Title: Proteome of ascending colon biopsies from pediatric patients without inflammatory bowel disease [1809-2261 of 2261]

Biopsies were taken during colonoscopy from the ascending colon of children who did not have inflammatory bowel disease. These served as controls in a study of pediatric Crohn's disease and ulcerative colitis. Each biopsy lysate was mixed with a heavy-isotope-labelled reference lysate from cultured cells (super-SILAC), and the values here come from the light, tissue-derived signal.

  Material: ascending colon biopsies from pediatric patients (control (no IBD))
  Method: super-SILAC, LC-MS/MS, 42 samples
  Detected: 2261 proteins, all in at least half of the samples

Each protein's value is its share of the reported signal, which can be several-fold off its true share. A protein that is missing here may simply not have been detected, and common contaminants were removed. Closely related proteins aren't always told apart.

gene	description	share (ppm)
SART1	U4/U6.U5 tri-snRNP-associated protein 1	9.8
PRCP	Lysosomal Pro-X carboxypeptidase	9.8
ISOC2	Isochorismatase domain-containing protein 2	9.8
LRP1	Prolow-density lipoprotein receptor-related protein 1	9.8
GCLC	Glutamate--cysteine ligase catalytic subunit	9.8
PYCR1	Pyrroline-5-carboxylate reductase 1, mitochondrial	9.7
NIT2	Omega-amidase NIT2	9.7
HDGFL2	Hepatoma-derived growth factor-related protein 2	9.7
EPB41L3	Band 4.1-like protein 3	9.6
RAB25	Ras-related protein Rab-25	9.6
CD63	CD63 antigen	9.6
MCU	Calcium uniporter protein, mitochondrial	9.4
DPM3	Dolichol-phosphate mannosyltransferase subunit 3	9.4
AP1M1	AP-1 complex subunit mu-1	9.4
COPS8	COP9 signalosome complex subunit 8	9.4
NDUFS4	NADH dehydrogenase [ubiquinone] iron-sulfur protein 4, mitochondrial	9.4
AKAP12	A-kinase anchor protein 12	9.3
SUMF1	Formylglycine-generating enzyme	9.3
CRYAB	Alpha-crystallin B chain	9.3
RPE	Ribulose-phosphate 3-epimerase	9.3
EDC4	Enhancer of mRNA-decapping protein 4	9.1
NAP1L1	Nucleosome assembly protein 1-like 1	9.1
DDX18	ATP-dependent RNA helicase DDX18	9.1
PRPF6	Pre-mRNA-processing factor 6	9.1
MAN2A1	Alpha-mannosidase 2	9
AP3B1	AP-3 complex subunit beta-1	9
CRAT	Carnitine O-acetyltransferase	8.9
TSNAX	Translin-associated protein X	8.9
STX12	Syntaxin-12	8.8
ALDH16A1	Aldehyde dehydrogenase family 16 member A1	8.8
SPTLC1	Serine palmitoyltransferase 1	8.8
CHMP1B	Charged multivesicular body protein 1b	8.8
TCOF1	Treacle protein	8.7
SRM	Spermidine synthase	8.7
GOSR2	Golgi SNAP receptor complex member 2	8.7
HSP90AB4P	Putative heat shock protein HSP 90-beta 4	8.7
SLC39A14	Metal cation symporter ZIP14	8.7
RGS10	Regulator of G-protein signaling 10	8.7
SCG2	Secretogranin-2	8.6
SERF2	Small EDRK-rich factor 2	8.6
RBBP7	Histone-binding protein RBBP7	8.5
SRSF10	Serine/arginine-rich splicing factor 10	8.5
GNA13	Guanine nucleotide-binding protein subunit alpha-13	8.5
VAPB	Vesicle-associated membrane protein-associated protein B/C	8.5
CLPP	ATP-dependent Clp protease proteolytic subunit, mitochondrial	8.5
PRRC2C	Protein PRRC2C	8.5
S100A13	Protein S100-A13	8.4
CASK	Peripheral plasma membrane protein CASK	8.4
ERLIN1	Erlin-1	8.4
SORBS1	Sorbin and SH3 domain-containing protein 1	8.3
CYB5A	Cytochrome b5	8.3
MRPL47	Large ribosomal subunit protein uL29m	8.3
TLN2	Talin-2	8.3
RDX	Radixin	8.3
PLG	Plasminogen	8.3
ACSL4	Long-chain-fatty-acid--CoA ligase 4	8.2
UBTF	Nucleolar transcription factor 1	8.2
SNW1	SNW domain-containing protein 1	8.1
RHOG	Rho-related GTP-binding protein RhoG	8.1
POLR2A	DNA-directed RNA polymerase II subunit RPB1	8.1
DDX42	ATP-dependent RNA helicase DDX42	8.1
AP2A2	AP-2 complex subunit alpha-2	8
FKBP5	Peptidyl-prolyl cis-trans isomerase FKBP5	8
NCLN	BOS complex subunit NCLN	8
GFM1	Elongation factor G, mitochondrial	8
ALDOC	Fructose-bisphosphate aldolase C	8
IREB2	Iron-responsive element-binding protein 2	8
MRPL43	Large ribosomal subunit protein mL43	8
NUP98	Nuclear pore complex protein Nup98-Nup96	8
CD74	HLA class II histocompatibility antigen gamma chain	8
TSG101	Tumor susceptibility gene 101 protein	7.9
RRM1	Ribonucleoside-diphosphate reductase large subunit	7.9
PFKM	ATP-dependent 6-phosphofructokinase, muscle type	7.9
SARS2	Serine--tRNA ligase, mitochondrial	7.9
PLCB3	1-phosphatidylinositol 4,5-bisphosphate phosphodiesterase beta-3	7.9
SPAG9	C-Jun-amino-terminal kinase-interacting protein 4	7.9
SLC2A1	Solute carrier family 2, facilitated glucose transporter member 1	7.8
CIAPIN1	Anamorsin	7.8
SRPRA	Signal recognition particle receptor subunit alpha	7.8
LSM8	U6 snRNA-associated Sm-like protein LSm8	7.8
NCBP2/NCBP2L	Nuclear cap-binding protein subunit 2	7.8
TRA2A	Transformer-2 protein homolog alpha	7.8
LAMA4	Laminin subunit alpha-4	7.7
UFC1	Ubiquitin-fold modifier-conjugating enzyme 1	7.7
MYBBP1A	Myb-binding protein 1A	7.7
ISG15	Ubiquitin-like protein ISG15	7.6
HTATIP2	Protein HTATIP2	7.5
AK4	Adenylate kinase 4, mitochondrial	7.5
IPO7	Importin-7	7.4
UNC45A	Protein unc-45 homolog A	7.4
RAD50	DNA repair protein RAD50	7.4
ANP32E	Acidic leucine-rich nuclear phosphoprotein 32 family member E	7.4
MRPL1	Large ribosomal subunit protein uL1m	7.4
MYO1E	Unconventional myosin-Ie	7.4
TCERG1	Transcription elongation regulator 1	7.4
WASL	Actin nucleation-promoting factor WASL	7.4
AP2S1	AP-2 complex subunit sigma	7.4
EEF1E1	Eukaryotic translation elongation factor 1 epsilon-1	7.2
NT5C3A	Cytosolic 5'-nucleotidase 3A	7.2
TSFM	Elongation factor Ts, mitochondrial	7.2
MACROH2A2	Core histone macro-H2A.2	7.1
NAT10	RNA cytidine acetyltransferase	7.1
GTF2F2	General transcription factor IIF subunit 2	7
PPIH	Peptidyl-prolyl cis-trans isomerase H	7
PIN1	Peptidyl-prolyl cis-trans isomerase NIMA-interacting 1	7
ERMP1	Endoplasmic reticulum metallopeptidase 1	7
ITGA1	Integrin alpha-1	7
CUL1	Cullin-1	6.9
NOP10	H/ACA ribonucleoprotein complex subunit 3	6.9
TPPP3	Tubulin polymerization-promoting protein family member 3	6.9
CYB5R1	NADH-cytochrome b5 reductase 1	6.9
GSTM1	Glutathione S-transferase Mu 1	6.9
DUSP3	Dual specificity protein phosphatase 3	6.8
STK24	Serine/threonine-protein kinase 24	6.8
PRPS1	Ribose-phosphate pyrophosphokinase 1	6.8
PHF6	PHD finger protein 6	6.8
SYNJ2BP	Synaptojanin-2-binding protein	6.8
COMT	Catechol O-methyltransferase	6.7
CIAO2A	Cytosolic iron-sulfur assembly component 2A	6.7
THEM6	Protein THEM6	6.7
NUP205	Nuclear pore complex protein Nup205	6.7
PPP1R2	Protein phosphatase inhibitor 2	6.6
IDH3G	Isocitrate dehydrogenase [NAD] subunit gamma, mitochondrial	6.6
PYM1	Partner of Y14 and mago	6.6
PAK1	Serine/threonine-protein kinase PAK 1	6.6
FBLN5	Fibulin-5	6.5
SEC16A	Protein transport protein Sec16A	6.5
TJP3	Tight junction protein ZO-3	6.5
NDRG2	Protein NDRG2	6.5
EIF2B1	Translation initiation factor eIF2B subunit alpha	6.5
EPS15L1	Epidermal growth factor receptor substrate 15-like 1	6.5
BAG6	Large proline-rich protein BAG6	6.4
ESYT2	Extended synaptotagmin-2	6.4
SLC25A20	Mitochondrial carnitine/acylcarnitine carrier protein	6.4
LYAR	Cell growth-regulating nucleolar protein	6.4
SH3GLB1	Endophilin-B1	6.3
ATXN2L	Ataxin-2-like protein	6.3
PSMD14	26S proteasome non-ATPase regulatory subunit 14	6.3
KPNA2	Importin subunit alpha-1	6.3
SEC24A	Protein transport protein Sec24A	6.3
DARS2	Aspartate--tRNA ligase, mitochondrial	6.3
STUB1	E3 ubiquitin-protein ligase CHIP	6.3
VILL	Villin-like protein	6.2
MTTP	Microsomal triglyceride transfer protein large subunit	6.2
ICAM1	Intercellular adhesion molecule 1	6.2
EML2	Echinoderm microtubule-associated protein-like 2	6.2
AGPAT5	1-acyl-sn-glycerol-3-phosphate acyltransferase epsilon	6.2
PCNP	PEST proteolytic signal-containing nuclear protein	6.1
NTPCR	Cancer-related nucleoside-triphosphatase	6.1
SPINT1	Kunitz-type protease inhibitor 1	6.1
PDHX	Pyruvate dehydrogenase protein X component, mitochondrial	6.1
MYG1	MYG1 exonuclease	6
AGL	Glycogen debranching enzyme	6
UBE2Z	Ubiquitin-conjugating enzyme E2 Z	6
NRAS	GTPase NRas	6
ATXN10	Ataxin-10	6
UROD	Uroporphyrinogen decarboxylase	6
GNL3	Guanine nucleotide-binding protein-like 3	5.9
PDXK	Pyridoxal kinase	5.9
DFFA	DNA fragmentation factor subunit alpha	5.9
SRSF4	Serine/arginine-rich splicing factor 4	5.9
AFDN	Afadin	5.9
AKR1D1	Aldo-keto reductase family 1 member D1	5.8
MAIP1	m-AAA protease-interacting protein 1, mitochondrial	5.8
GOLGA2	Golgin subfamily A member 2	5.8
ATP8B1	Phospholipid-transporting ATPase IC	5.8
SDF2L1	Stromal cell-derived factor 2-like protein 1	5.8
NME3	Nucleoside diphosphate kinase 3	5.8
NDUFS5	NADH dehydrogenase [ubiquinone] iron-sulfur protein 5	5.7
MOGS	Mannosyl-oligosaccharide glucosidase	5.7
NIBAN1	Protein Niban 1	5.7
DCTN3	Dynactin subunit 3	5.7
DPP4	Dipeptidyl peptidase 4	5.7
CHID1	Chitinase domain-containing protein 1	5.7
CDC5L	Cell division cycle 5-like protein	5.7
PARP4	Protein mono-ADP-ribosyltransferase PARP4	5.7
ITGB2	Integrin beta-2	5.7
SEC61G	Protein transport protein Sec61 subunit gamma	5.6
SH3BP1/BARGIN	SH3 domain-binding protein 1	5.6
QPRT	Nicotinate-nucleotide pyrophosphorylase [carboxylating]	5.6
CYBC1	Cytochrome b-245 chaperone 1	5.6
RBM10	RNA-binding protein 10	5.6
SART3	Spliceosome associated factor 3, U4/U6 recycling protein	5.6
ARHGAP17	Rho GTPase-activating protein 17	5.6
PRPF31	U4/U6 small nuclear ribonucleoprotein Prp31	5.6
RBM25	RNA-binding protein 25	5.5
MACF1	Microtubule-actin cross-linking factor 1, isoforms 1/2/3/4/5	5.5
DDI2	Protein DDI1 homolog 2	5.5
PTPA	Serine/threonine-protein phosphatase 2A activator	5.5
SCPEP1	Retinoid-inducible serine carboxypeptidase	5.5
UFM1	Ubiquitin-fold modifier 1	5.5
C4BPA	C4b-binding protein alpha chain	5.5
GNAI3	Guanine nucleotide-binding protein G(i) subunit alpha-3	5.5
CAPN5	Calpain-5	5.5
NUP210	Nuclear pore membrane glycoprotein 210	5.5
LSM4	U6 snRNA-associated Sm-like protein LSm4	5.5
GMFB	Glia maturation factor beta	5.4
PLBD1	Phospholipase B-like 1	5.4
SMAP	Small acidic protein	5.4
USP39	Ubiquitin carboxyl-terminal hydrolase 39	5.3
CUL3	Cullin-3	5.3
RFC4	Replication factor C subunit 4	5.3
ACBD3	Golgi resident protein GCP60	5.3
GLA	Alpha-galactosidase A	5.3
RPL22L1	Ribosomal protein eL22-like	5.3
MRPL19	Large ribosomal subunit protein bL19m	5.2
MUC13	Mucin-13	5.2
FDFT1	Squalene synthase	5.2
FBN2	Fibrillin-2	5.2
DENR	Density-regulated protein	5.2
DRG1	Developmentally-regulated GTP-binding protein 1	5.2
IDE	Insulin-degrading enzyme	5.2
COPS3	COP9 signalosome complex subunit 3	5.1
CHERP	Calcium homeostasis endoplasmic reticulum protein	5.1
LSM12	Protein LSM12	5.1
TIMM9	Mitochondrial import inner membrane translocase subunit Tim9	5.1
ADAM10	Disintegrin and metalloproteinase domain-containing protein 10	5.1
YKT6	Synaptobrevin homolog YKT6	5.1
USP9X	Ubiquitin carboxyl-terminal hydrolase 9X	5.1
PRAF2	PRA1 family protein 2	5.1
RAB13	Ras-related protein Rab-13	5.1
AP3S1	AP-3 complex subunit sigma-1	5.1
GALK1	Galactokinase	5.1
TMX2	Thioredoxin-related transmembrane protein 2	5
LAMB1	Laminin subunit beta-1	5
CARS1	Cysteine--tRNA ligase, cytoplasmic	5
FTSJ3	pre-rRNA 2'-O-ribose RNA methyltransferase FTSJ3	5
ASNS	Asparagine synthetase [glutamine-hydrolyzing]	5
GAR1	H/ACA ribonucleoprotein complex subunit 1	5
GNS	N-acetylglucosamine-6-sulfatase	5
BLMH	Bleomycin hydrolase	5
FNTA	Protein farnesyltransferase/geranylgeranyltransferase type-1 subunit alpha	5
SNRPC	U1 small nuclear ribonucleoprotein C	4.9
CLNS1A	Methylosome subunit pICln	4.9
ATOX1	Copper transport protein ATOX1	4.9
NUCB2	Nucleobindin-2	4.9
H6PD	GDH/6PGL endoplasmic bifunctional protein	4.9
SLC1A5	Neutral amino acid transporter B(0)	4.9
TXNRD2	Thioredoxin reductase 2, mitochondrial	4.8
CARM1	Histone-arginine methyltransferase CARM1	4.8
CISD1	CDGSH iron-sulfur domain-containing protein 1	4.8
RRP9	U3 small nucleolar RNA-interacting protein 2	4.8
SMC4	Structural maintenance of chromosomes protein 4	4.8
PPAT	Amidophosphoribosyltransferase	4.8
ITIH4	Inter-alpha-trypsin inhibitor heavy chain H4	4.8
NHSL3	NHS-like protein 3	4.7
RELA	Transcription factor p65	4.7
UBXN7	UBX domain-containing protein 7	4.7
LYPLAL1	Lysophospholipase-like protein 1	4.7
KIF2A	Kinesin-like protein KIF2A	4.7
AP1S1	AP-1 complex subunit sigma-1A	4.6
PNPT1	Polyribonucleotide nucleotidyltransferase 1, mitochondrial	4.6
CMC2	COX assembly mitochondrial protein 2 homolog	4.6
TMEM41B	Transmembrane protein 41B	4.6
RUFY1	RUN and FYVE domain-containing protein 1	4.6
SEC24B	Protein transport protein Sec24B	4.6
GMPR2	GMP reductase 2	4.5
RRAS2	Ras-related protein R-Ras2	4.5
ATP13A1	Endoplasmic reticulum transmembrane helix translocase	4.5
FBP1	Fructose-1,6-bisphosphatase 1	4.5
GNB4	Guanine nucleotide-binding protein subunit beta-4	4.5
RAB27A	Ras-related protein Rab-27A	4.5
NCEH1	Neutral cholesterol ester hydrolase 1	4.5
BROX	BRO1 domain-containing protein BROX	4.4
CD163	Scavenger receptor cysteine-rich type 1 protein M130	4.4
M6PR	Cation-dependent mannose-6-phosphate receptor	4.4
FDX1	Adrenodoxin, mitochondrial	4.4
LSM14A	Protein LSM14 homolog A	4.4
CXADR	Coxsackievirus and adenovirus receptor	4.4
ARRB1	Beta-arrestin-1	4.4
SYNE2	Nesprin-2	4.4
DYNC1LI1	Cytoplasmic dynein 1 light intermediate chain 1	4.3
KIF13B	Kinesin-like protein KIF13B	4.3
SPR	Sepiapterin reductase	4.3
RFC2	Replication factor C subunit 2	4.3
CTSL	Procathepsin L	4.3
PSMD5	26S proteasome non-ATPase regulatory subunit 5	4.3
PXN	Paxillin	4.3
PIP4K2A	Phosphatidylinositol 5-phosphate 4-kinase type-2 alpha	4.2
GET3	ATPase GET3	4.2
KLC1	Kinesin light chain 1	4.2
ACY1	Aminoacylase-1	4.2
DHX30	ATP-dependent RNA helicase DHX30	4.2
EMC2	ER membrane protein complex subunit 2	4.2
CLIP2	CAP-Gly domain-containing linker protein 2	4.2
MRPL15	Large ribosomal subunit protein uL15m	4.1
CDK11B	Cyclin-dependent kinase 11B	4.1
HDHD3	Haloacid dehalogenase-like hydrolase domain-containing protein 3	4
THOP1	Thimet oligopeptidase	4
SLC25A22	Mitochondrial glutamate carrier 1	4
MRPL37	Large ribosomal subunit protein mL37	4
IGF2BP2	Insulin-like growth factor 2 mRNA-binding protein 2	4
APOL2	Apolipoprotein L2	4
NUP50	Nuclear pore complex protein Nup50	4
POLR2H	DNA-directed RNA polymerases I, II, and III subunit RPABC3	4
TNPO3	Transportin-3	3.9
CNOT1	CCR4-NOT transcription complex subunit 1	3.9
SF3B5	Splicing factor 3B subunit 5	3.9
ACOT11	Acyl-coenzyme A thioesterase 11	3.9
DDX27	Probable ATP-dependent RNA helicase DDX27	3.9
PURB	Transcriptional regulator protein Pur-beta	3.9
UBXN1	UBX domain-containing protein 1	3.8
CWC15	Spliceosome-associated protein CWC15 homolog	3.8
AKR1C1	Aldo-keto reductase family 1 member C1	3.8
WASHC4	WASH complex subunit 4	3.8
PDE12	2',5'-phosphodiesterase 12	3.8
REXO2	Oligoribonuclease, mitochondrial	3.8
NCBP1	Nuclear cap-binding protein subunit 1	3.8
DNAJC10	DnaJ homolog subfamily C member 10	3.8
CCAR1	Cell division cycle and apoptosis regulator protein 1	3.8
EXOC4	Exocyst complex component 4	3.7
TRAPPC3	Trafficking protein particle complex subunit 3	3.7
STAU1	Double-stranded RNA-binding protein Staufen homolog 1	3.7
NUDCD1	NudC domain-containing protein 1	3.7
MTX1	Metaxin-1	3.7
CC2D1A	Coiled-coil and C2 domain-containing protein 1A	3.7
EVL	Ena/VASP-like protein	3.6
TOMM6	Mitochondrial import receptor subunit TOM6 homolog	3.6
CCS	Copper chaperone for superoxide dismutase	3.5
PRPSAP1	Phosphoribosyl pyrophosphate synthase-associated protein 1	3.5
NAA50	N-alpha-acetyltransferase 50	3.5
GCA	Grancalcin	3.5
ENOPH1	Enolase-phosphatase E1	3.5
HDDC2	5'-deoxynucleotidase HDDC2	3.5
QRICH1	Transcriptional regulator QRICH1	3.5
ENAH	Protein enabled homolog	3.5
BAG2	BAG family molecular chaperone regulator 2	3.5
ENTPD1	Ectonucleoside triphosphate diphosphohydrolase 1	3.5
PBLD	Phenazine biosynthesis-like domain-containing protein	3.4
MRPS9	Small ribosomal subunit protein uS9m	3.4
GLRX3	Glutaredoxin-3	3.4
IGF2R	Cation-independent mannose-6-phosphate receptor	3.4
SSU72	RNA polymerase II subunit A C-terminal domain phosphatase SSU72	3.4
RRP12	RRP12-like protein	3.4
METAP2	Methionine aminopeptidase 2	3.4
ADK	Adenosine kinase	3.4
SLC33A1	Solute carrier family 33 member 1	3.3
SNRPA1	U2 small nuclear ribonucleoprotein A'	3.3
SNX9	Sorting nexin-9	3.3
RABGGTB	Geranylgeranyl transferase type-2 subunit beta	3.3
PRKAG1	5'-AMP-activated protein kinase subunit gamma-1	3.3
DHRS4	Dehydrogenase/reductase SDR family member 4	3.3
VPS13C	Intermembrane lipid transfer protein VPS13C	3.3
HIP1R	Huntingtin-interacting protein 1-related protein	3.2
ACSL1	Long-chain-fatty-acid--CoA ligase 1	3.2
GATAD2A	Transcriptional repressor p66-alpha	3.2
CELF1	CUGBP Elav-like family member 1	3.2
PDS5A	Sister chromatid cohesion protein PDS5 homolog A	3.2
CSRP2	Cysteine and glycine-rich protein 2	3.1
RBM12	RNA-binding protein 12	3.1
WDR18	WD repeat-containing protein 18	3.1
GEMIN5	Gem-associated protein 5	3
MSH6	DNA mismatch repair protein Msh6	3
ITGA3	Integrin alpha-3	3
SEPTIN10	Septin-10	3
GIPC1	PDZ domain-containing protein GIPC1	3
ATP6V1H	V-type proton ATPase subunit H	3
BZW2	eIF5-mimic protein 1	3
PUS1	Pseudouridylate synthase 1 homolog	3
MT1F	Metallothionein-1F	2.9
ACTL6A	Actin-like protein 6A	2.9
BAIAP2L1	BAR/IMD domain-containing adapter protein 2-like 1	2.9
PPP4R3A	Serine/threonine-protein phosphatase 4 regulatory subunit 3A	2.8
CHMP5	Charged multivesicular body protein 5	2.8
GGA1	ADP-ribosylation factor-binding protein GGA1	2.8
TWF2	Twinfilin-2	2.8
ATG3	Ubiquitin-like-conjugating enzyme ATG3	2.7
SNAP29	Synaptosomal-associated protein 29	2.7
VPS26B	Vacuolar protein sorting-associated protein 26B	2.7
DCPS	m7GpppX diphosphatase	2.7
ALDH5A1	Succinate-semialdehyde dehydrogenase, mitochondrial	2.7
CLPX	ATP-dependent clpX-like chaperone, mitochondrial	2.6
DNAJA3	DnaJ homolog subfamily A member 3, mitochondrial	2.6
PITRM1	Presequence protease, mitochondrial	2.6
OGT	UDP-N-acetylglucosamine--peptide N-acetylglucosaminyltransferase 110 kDa subunit	2.6
ZFR	Zinc finger RNA-binding protein	2.6
BAG3	BAG family molecular chaperone regulator 3	2.6
TXNDC12	Thioredoxin domain-containing protein 12	2.5
CDC42EP4	Cdc42 effector protein 4	2.5
RRAS	Ras-related protein R-Ras	2.5
MRPS14	Small ribosomal subunit protein uS14m	2.5
NUP85	Nuclear pore complex protein Nup85	2.5
E9PPU0		2.5
PAPSS1	Bifunctional 3'-phosphoadenosine 5'-phosphosulfate synthase 1	2.4
SLTM	SAFB-like transcription modulator	2.4
CRABP2	Cellular retinoic acid-binding protein 2	2.4
PRPF4	U4/U6 small nuclear ribonucleoprotein Prp4	2.4
SF3B4	Splicing factor 3B subunit 4	2.4
PPIG	Peptidyl-prolyl cis-trans isomerase G	2.3
NADK2	NAD kinase 2, mitochondrial	2.3
EBNA1BP2	Probable rRNA-processing protein EBP2	2.3
TJP1	Tight junction protein 1	2.3
YARS2	Tyrosine--tRNA ligase, mitochondrial	2.3
TIMM44	Mitochondrial import inner membrane translocase subunit TIM44	2.2
TRAFD1	TRAF-type zinc finger domain-containing protein 1	2.2
DLG1	Disks large homolog 1	2.2
SRP19	Signal recognition particle 19 kDa protein	2.2
GTPBP4	GTP-binding protein 4	2.2
WDR43	WD repeat-containing protein 43	2.2
OSBP	Oxysterol-binding protein 1	2.2
ABRAXAS2	BRISC complex subunit Abraxas 2	2.1
PRP4K	Serine/threonine-protein kinase PRP4 homolog	2.1
GPHN	Gephyrin	2.1
HMGA2	High mobility group protein HMGI-C	2.1
PES1	Pescadillo homolog	2.1
NLN	Neurolysin, mitochondrial	2.1
PLXNB2	Plexin-B2	2
ECPAS	Proteasome adapter and scaffold protein ECM29	2
GCDH	Glutaryl-CoA dehydrogenase, mitochondrial	2
AARS2	Alanine--tRNA ligase, mitochondrial	2
MRI1	Methylthioribose-1-phosphate isomerase	2
UBLCP1	Ubiquitin-like domain-containing CTD phosphatase 1	2
ZNF207	BUB3-interacting and GLEBS motif-containing protein ZNF207	1.9
TUBG1/TUBG2	Tubulin gamma-1 chain	1.9
WDR77	Methylosome protein WDR77	1.9
MAP1B	Microtubule-associated protein 1B	1.9
RFC3	Replication factor C subunit 3	1.8
SUPT5H	Transcription elongation factor SPT5	1.8
PDCD11	Protein RRP5 homolog	1.8
NUP43	Nucleoporin Nup43	1.7
NUP153	Nuclear pore complex protein Nup153	1.7
SNRNP40	U5 small nuclear ribonucleoprotein 40 kDa protein	1.7
GYS1	Glycogen [starch] synthase, muscle	1.7
MRPS2	Small ribosomal subunit protein uS2m	1.6
P4HA1	Prolyl 4-hydroxylase subunit alpha-1	1.6
CSTF1	Cleavage stimulation factor subunit 1	1.6
PGP	Glycerol-3-phosphate phosphatase	1.6
NUP107	Nuclear pore complex protein Nup107	1.6
CDC42BPB	Serine/threonine-protein kinase MRCK beta	1.6
RNASEH2B	Ribonuclease H2 subunit B	1.6
PPP6R3	Serine/threonine-protein phosphatase 6 regulatory subunit 3	1.6
RBM22	Pre-mRNA-splicing factor RBM22	1.6
NHLRC2	NHL repeat-containing protein 2	1.5
PEX14	Peroxisomal membrane protein PEX14	1.5
GCC2	GRIP and coiled-coil domain-containing protein 2	1.5
SUGP2	SURP and G-patch domain-containing protein 2	1.5
NSDHL	Sterol-4-alpha-carboxylate 3-dehydrogenase, decarboxylating	1.4
HNRNPLL	Heterogeneous nuclear ribonucleoprotein L-like	1.4
IPO4	Importin-4	1.3
TKFC	Triokinase/FMN cyclase	1.3
CELF2	CUGBP Elav-like family member 2	1.3
MRE11	Double-strand break repair protein MRE11	1.3
ZC3H11A	Zinc finger CCCH domain-containing protein 11A	1.2
SMAD2/SMAD3	Mothers against decapentaplegic homolog 2	1.2
MOV10	Helicase MOV-10	1.2
TMCO1	Calcium load-activated calcium channel	1.2
HEATR1	HEAT repeat-containing protein 1	1.2
NEMF	Ribosome quality control complex subunit NEMF	1.1
ELP1	Elongator complex protein 1	1.1
MTHFD1L	Monofunctional C1-tetrahydrofolate synthase, mitochondrial	0.89
CUL4B	Cullin-4B	0.8
MKI67	Proliferation marker protein Ki-67	0.76
WDR36	WD repeat-containing protein 36	0.51